== RET (Proto-oncogene tyrosine-protein kinase receptor Ret) in Homo sapiens ==

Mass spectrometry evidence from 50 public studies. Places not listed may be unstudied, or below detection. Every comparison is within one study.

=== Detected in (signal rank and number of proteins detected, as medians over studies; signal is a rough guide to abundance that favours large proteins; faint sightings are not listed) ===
TT cells; no. 670 of 8100 (1 study)
CHP-212 cells; no. 1100 of 1900 (1 study)
iPSC-derived neurons; no. 2200 of 7500 (2 studies, 1300 to 3200)
THP-1 cells (Homo sapiens with Semliki Forest virus); no. 1900 of 4900 (1 study)
SH-SY5Y cells; no. 2300 of 7500 (9 studies, middle half 1500 to 4200)
heart left ventricle; no. 1400 of 2500 (1 study)
induced neurons; no. 2700 of 8700 (2 studies, 2300 to 3100)
SK-N-BE(2)-C cells; no. 2200 of 4700 (1 study)
KCNR cells; no. 3500 of 8700 (1 study)
THP-1 cells; no. 3100 of 5900 (8 studies, middle half 1600 to 3700)
NCI-H660 cells; no. 4000 of 9500 (1 study)
BE(2)-C cells; no. 3600 of 7400 (1 study)
midbrain organoids; no. 3400 of 6300 (1 study)
MCF7 cells; no. 4000 of 7800 (5 studies, 2500 to 5300)
iPSC-derived cortical neurons; no. 3100 of 4600 (1 study)
prostate cancer organoids; no. 4000 of 7100 (1 study)
NB1 cells; no. 4500 of 8300 (2 studies, 3000 to 6000)
MAST109 cells; no. 6000 of 8700 (1 study)
Mast97 cells; no. 6100 of 8700 (1 study)

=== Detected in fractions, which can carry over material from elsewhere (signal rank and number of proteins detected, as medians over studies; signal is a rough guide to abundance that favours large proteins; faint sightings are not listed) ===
THP-1 cells, cell surface; no. 31 of 540 (1 study)
NBL-S cells, plasma membrane; no. 520 of 4800 (1 study)
SK-N-BE(2)-C cells, plasma membrane; no. 690 of 4900 (1 study)
SH-SY5Y cells, mitochondria; no. 560 of 3000 (1 study)
NB-EBC1 cells, plasma membrane; no. 1400 of 5000 (1 study)

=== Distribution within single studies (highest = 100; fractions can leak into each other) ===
LCC2 cells 100, MCF7 cells 95, BT-549 cells 42, HCC1954 cells 40, down to SK-BR-3 cells 33
MCF7 cells 100, HCC1419 cells 56, CAL-51 cells 30, BT-20 cells 24, down to SUM149PT cells 17
TT cells 100, KYSE-270 cells 1
white adipose tissue 100, stromal vascular fraction 10, adipocytes 8

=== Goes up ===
osteogenic induction for 14 days vs growth medium (day 0), control shRNA cells — human ASC/TERT1 adipose-derived mesenchymal stem cells carrying a control shRNA vector — 2.2-fold (n=3)
venetoclax-azacitidine resistant subline vs parental — human HL-60 acute myeloid leukemia cells — 2.2-fold (n=4)
day 7 of neuronal induction vs undifferentiated iPSCs — human iPSC-derived cells carrying doxycycline-inducible NGN2, cultured feeder-free — 11-fold (n=3)
day 14 of neuronal induction vs undifferentiated iPSCs — human iPSC-derived cells carrying doxycycline-inducible NGN2, cultured feeder-free — 13-fold (n=3)
day 7 of neuronal differentiation vs undifferentiated iPSCs — human KOLF2.1J iPSCs differentiated into neurons in culture — 7.9-fold (n=5)
day 10 of neuronal differentiation vs undifferentiated iPSCs — human KOLF2.1J iPSCs differentiated into neurons in culture — 18-fold (n=5)
day 14 of neuronal differentiation vs undifferentiated iPSCs — human KOLF2.1J iPSCs differentiated into neurons in culture — 33-fold (n=5)
day 21 of neuronal differentiation vs undifferentiated iPSCs — human KOLF2.1J iPSCs differentiated into neurons in culture — 68-fold (n=5)
day 28 of neuronal differentiation vs undifferentiated iPSCs — human KOLF2.1J iPSCs differentiated into neurons in culture — 63-fold (n=5)
day 15 of differentiation vs day 0, wild type — human LUHMES cells differentiated towards neurons in culture — quantified only in WT day 15 (n=3)
large cell neuroendocrine carcinoma vs adenocarcinoma — early-stage non-small cell lung cancer tumours — 1.6-fold (n=10)
co-culture with neural progenitor cells vs spheroids alone — human MCF-7 breast cancer cells FACS-sorted from 3D spheroids — 2.1-fold (n=4)
retinoic acid (7 days) vs vehicle — human SH-SY5Y neuroblastoma cells — quantified only in RA 7 d (n=3)
differentiated vs undifferentiated, wild type — human SH-SY5Y neuroblastoma cells — 1.9-fold (n=3)
retinoic acid in 10% FBS for 6 days vs undifferentiated — human SH-SY5Y neuroblastoma cells — 9.2-fold (n=3)
retinoic acid in 3% FBS for 6 days vs undifferentiated — human SH-SY5Y neuroblastoma cells — 9.5-fold (n=3)
TNF plus cycloheximide (4 h) vs before treatment — culture supernatant of human THP-1 cells — 2.3-fold (n=4)
TNF plus cycloheximide (24 h) vs before treatment — culture supernatant of human THP-1 cells — 1.8-fold (n=4)

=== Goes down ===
day 1 vs day 0 of neuronal differentiation — H9 human embryonic stem cells differentiating into induced neurons by NGN2 induction — 1.6-fold (n=2)
day 2 vs day 0 of neuronal differentiation — H9 human embryonic stem cells differentiating into induced neurons by NGN2 induction — 2.2-fold (n=2)
day 4 vs day 0 of neuronal differentiation — H9 human embryonic stem cells differentiating into induced neurons by NGN2 induction — 9.4-fold (n=2)
day 6 vs day 0 of neuronal differentiation — H9 human embryonic stem cells differentiating into induced neurons by NGN2 induction — 15-fold (n=2); this study has 3 more such comparisons
ATG12 knockout vs wild type — human H9 embryonic stem cell-derived induced neurons at day 20 of differentiation — 1.3-fold (n=4)
compound T (48 h) vs DMSO — human NCI-H660 cells — 1.6-fold (n=3)
10 µM TCBPS vs DMSO (4 days) — in vitro differentiated human SGBS adipocytes — 2.2-fold (n=4)
10 µM TBBPS vs DMSO (8 days) — in vitro differentiated human SGBS adipocytes — 3.4-fold (n=4)
10 µM TCBPA vs DMSO (8 days) — in vitro differentiated human SGBS adipocytes — 1.5-fold (n=4)
10 µM TCBPS vs DMSO (8 days) — in vitro differentiated human SGBS adipocytes — 3.6-fold (n=4)
40 nM bis-HTE-dd-cGAMP for 18 h vs untreated — human THP-1 monocytic cells — 1.9-fold (n=4)
DYRK1A inhibitor SM13797 (24 h) vs DMSO — human THP-1 cells — 1.4-fold (n=3)

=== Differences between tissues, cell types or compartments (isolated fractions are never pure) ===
whole adipose tissue vs stromal vascular fraction — Homo sapiens — 10-fold higher (n=7)

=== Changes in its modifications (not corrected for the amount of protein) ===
S696 phosphorylation (P07949): 4 days vs 0 min of differentiation — human pluripotent stem cells differentiating into cerebral organoids — 3.1-fold lower (n=4)
S696 phosphorylation (P07949): 8 days vs 0 min of differentiation — human pluripotent stem cells differentiating into cerebral organoids — 2.8-fold lower (n=4)